Tc00.1047053504147.200 Proteasome regulatory ATPase subunit, putative, Trypanosoma cruzi [Q4DZM5]

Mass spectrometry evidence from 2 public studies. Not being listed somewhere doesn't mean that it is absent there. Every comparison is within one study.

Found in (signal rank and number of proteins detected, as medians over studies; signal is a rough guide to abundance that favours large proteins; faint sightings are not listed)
amastigotes | rank 230 of 4700 (1 study)
epimastigotes | rank 350 of 7500 (1 study)
trypomastigotes | rank 270 of 3400 (1 study)
cultured cells | rank 700 of 1900 (1 study)
cultured cells | rank 860 of 1900 (1 study)